Caenorhabditis elegans C50F2.4 DUF281 domain-containing protein

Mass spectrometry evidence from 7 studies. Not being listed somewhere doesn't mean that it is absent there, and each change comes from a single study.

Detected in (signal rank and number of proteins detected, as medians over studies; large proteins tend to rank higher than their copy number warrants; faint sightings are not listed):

whole body  #1900 of 5100 (3 studies, 1200 to 2100)
young adult  #1900 of 4900 (1 study)
dauer larva  #1800 of 3100 (1 study)

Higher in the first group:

UV-B (60 mJ/cm2, 6 h) vs mock treatment [whole L1 larvae of Caenorhabditis elegans lin-52(n771) mutants]: 1.5× (n=5)
daf-2(e1370) vs wild type, both at day 15 of adulthood [whole adult C. elegans worms]: 6× (n=4)
adult day 12 vs adult day 2, both control RNAi [whole adult Caenorhabditis elegans worms fed E. coli HT115]: 1.6× (n=5)

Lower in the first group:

day 15 vs day 1 of adulthood, wild type [whole adult C. elegans worms]: 3.5× (n=4)